Title: Proteome of intestinal crypts from Apc wild-type mice (1 to 270 of 4064)

Intestinal crypts were isolated from adult mice with normal Apc that carry a floxed Stard7 gene without Cre-mediated deletion. They serve as controls for an intestinal epithelium-specific Stard7 knockout.

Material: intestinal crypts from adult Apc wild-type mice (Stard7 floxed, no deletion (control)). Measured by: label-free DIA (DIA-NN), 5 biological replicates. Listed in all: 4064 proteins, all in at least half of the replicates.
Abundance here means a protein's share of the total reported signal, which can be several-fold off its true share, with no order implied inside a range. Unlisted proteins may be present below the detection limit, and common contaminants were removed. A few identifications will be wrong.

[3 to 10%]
gene name	accession
H3c1/H3c2	P68433
H4c1	P62806

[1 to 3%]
gene	protein id
Actb/Actg1/Actg2/…	P60710
Agr2	O88312
Atp5a1	D3Z6F5
H2ax	P27661
Hspe1	Q64433
Krt8	P11679

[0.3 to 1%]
gene	protein id
Atp5f1e	P56382
Atp5me	Q06185
Atp5pd	Q9DCX2
Ckmt1	P30275
Cox5a	P12787
Cox6b1	P56391
Eef2	P58252
Ethe1	Q9DCM0
H1-4	P43274
H1-5	P43276
H2bc14/H2bc3/H2bc21/…	P10854
Hspd1	P63038
Krt18	P05784
Krt19	P19001
Krt7	Q9DCV7
Lmna	P48678
Pdia3	P27773
Ppia	P17742
Rpl12	P35979
Rpl13	P47963
Rpl19	P84099
Rpl26	P61255
Rpl27a	P14115
Rpl3	P27659
Rpl32	P62911
Rpl6	P47911
Rps11	P62281
Rps16	P14131
Rps19	Q9CZX8
Rps25	P62852
Tkt	P40142
Tpi1	P17751
Uqcrfs1	Q9CR68
Uqcrq	Q9CQ69

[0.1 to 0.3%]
gene	protein id
Acaa2	Q8BWT1
Acat1	Q8QZT1
Aco2	Q99KI0
Ak2	Q9WTP6
Aldh2	P47738
Atp1a1	Q8VDN2
Atp5f1b	P56480
Atp5f1d	Q9D3D9
Atp5mf	P56135
Atp5po	Q9DB20
B2m	P01887
Ca1	P13634
Calm3	P0DP28
Calr	P14211
Cbr1	P48758
Cct3	P80318
Cdh17	Q9R100
Chdh	Q8BJ64
Clca1	Q9D7Z6
Copa	Q8CIE6
Cox4i1	P19783
Cox6c	Q9CPQ1
Cycs	P62897
Dld	O08749
Dsp	E9Q557
Dstn	Q9R0P5
Eci1	P42125
Eef1a1/Eef1a2	P10126
Eef1b	O70251
Eef1d	P57776
Eno1	P17182
Etfb	Q9DCW4
Ezr	P26040
Fam3d	P97805
Flna	Q8BTM8
Flnb	Q80X90
Gapdh	P16858
Gmds	Q8K0C9
Golm1	Q91XA2
Gstm1	P10649
Gsto1	O09131
H1-0	P10922
H1-1	P43275
H1-2	P15864
H2-K1	P01901
H2ac1	Q8CGP4
H2az1/H2az2	P0C0S6
H2bc3/Hist1h2bp	Q64475
Hint2	Q9D0S9
Hmgb1	P63158
Hnrnpa2b1	O88569
Hnrnpu	Q8VEK3
Hspa5	P20029
Hspa9	P38647
Jup	Q02257
Lgals3	P16110
Lima1	Q9ERG0
Lmnb2	P21619
Lrrc47	Q505F5
Map3k19	E9Q3S4
Mif	P34884
Mtatp8	P03930
Muc2	Q80Z19
Mvp	Q9EQK5
Myh14	Q6URW6
Myh9	Q8VDD5
Myl12b	Q3THE2
Myl6	Q60605
Ncl	P09405
Ndufa2	Q9CQ75
Ndufa5	Q9CPP6
Ndufa7	Q9Z1P6
Ndufs5	Q99LY9
P4hb	P09103
Papss2	O88428
Park7	Q99LX0
Pfn1	P62962
Ppif	Q99KR7
Prdx1	P35700
Prdx5	P99029
Prkcsh	O08795
Rpl11	Q9CXW4
Rpl14	Q9CR57
Rpl22	P67984
Rpl23	P62830
Rpl24	Q8BP67
Rpl28	P41105
Rpl29	P47915
Rpl31	P62900
Rpl35a	O55142
Rpl4	Q9D8E6
Rpl7	P14148
Rpl8	P62918
Rpn1	Q91YQ5
Rps12	P63323
Rps13	P62301
Rps14	P62264
Rps17	P63276
Rps18-ps5	A0A1Y7VKY1
Rps20	P60867
Rps23	P62267
Rps3a	P97351
Rps6	P62754
Rps8	P62242
Scp2	P32020
Sdhb	Q9CQA3
Selenbp1	P17563
Sfpq	Q8VIJ6
Slc25a4/Slc25a5	P48962
Snrpb/Snrpn	P27048
Sod1	P08228
Spink1	P09036
Srsf3	P84104
Ssbp1	Q9CYR0
St13	Q99L47
Tstd1	E9PY03
Uqcrb	Q9D855
Uqcrc1	Q9CZ13
Vasp	P70460
Vcl	Q64727
Vdac1	Q60932

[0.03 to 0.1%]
symbol	accession
Aldh1b1	Q9CZS1
Alyref	O08583
Arpc5	Q9CPW4
Atp5c1	Q8C2Q8
Calml4	Q91WQ9
Cbs	Q91WT9
Cd2ap	Q9JLQ0
Cfl1	P18760
Chchd3	Q9CRB9
Chga	P26339
Cox6a1	P43024
Csrp1	P97315
Ctnnb1	Q02248
Dctn2	Q99KJ8
Ddah1	Q9CWS0
Ddx5	Q61656
Dlat	Q8BMF4
Dsg2	O55111
Eif4b	Q8BGD9
Endog	O08600
Fam162a	Q9D6U8
Fau	P62862
Fbln1	Q08879
Fcgbp	E9Q0B5
Gatd3	Q9D172
Gfus	P23591
Glrx	Q9QUH0
Gpx1	P11352
Gpx2	Q9JHC0
Gsn	P13020
Gstp1	P19157
H2bc26/H2bu2	Q8CGP0
Hdlbp	Q8VDJ3
Hint1	P70349
Hnrnpa1	P49312
Hnrnpf	Q9Z2X1
Hnrnpm	Q9D0E1
Hsp90b1	P08113
Itga6	Q61739
Jchain	P01592
Khsrp	Q3U0V1
Krt20	Q9D312
Lmnb1	P14733
Lyrm4	Q8K215
Macroh2a1	Q9QZQ8
Mdh1	P14152
Mdh2	P08249
Mecr	Q9DCS3
Misp	Q9D279
Mpst	Q99J99
Mrpl43	Q99N89
Mtarc2	Q922Q1
Myh11	O08638
Mylk	Q6PDN3
Naca	P70670
Pa2g4	P50580
Pabpc1	P29341
Pdlim7	Q3TJD7
Pdxdc1	Q99K01
Pgls	Q9CQ60
Phb1	P67778
Pkm	P52480
Pkp2	Q9CQ73
Plec	Q9QXS1
Pls1	Q3V0K9
Ppa1	Q9D819
Prdx6	O08709
Ptbp1	P17225
Raly	Q64012
Rpl10	Q6ZWV3
Rpl13a	P19253
Rpl15	Q9CZM2
Rpl17	Q9CPR4
Rpl18	P35980
Rpl23a	P62751
Rpl34	Q9D1R9
Rpl36a	P83882
Rpl37a	P61514
Rpl7a	P12970
Rplp0	P14869
Rps18	P62270
Rps2	P25444
Rps29	P62274
Rps4x	P62702
Rrbp1	Q99PL5
Sec31a	Q3UPL0
Sf3a1	Q8K4Z5
Sfn	O70456
Slc25a5	P51881
Slirp	Q9D8T7
Sptan1	P16546
Sptbn1	Q62261
Srsf2	Q62093
Sumo1	P63166
Syncrip	Q7TMK9
Tagln	P37804
Taldo1	Q93092
Tbca	P48428
Tln1	P26039
Tpm3	P21107
Trim28	Q62318
Tubb4b/Tubb4a	P68372
Txn	P10639
Ugdh	O70475
Uqcrh	P99028
Vim	P20152
Ybx1/Ybx3	P62960

Core nuclear, ribosomal and mitochondrial proteins rank highest, together with the simple-epithelium keratins Krt8, Krt7, Krt19 and Krt18. The goblet-cell protein Agr2 is among the most abundant.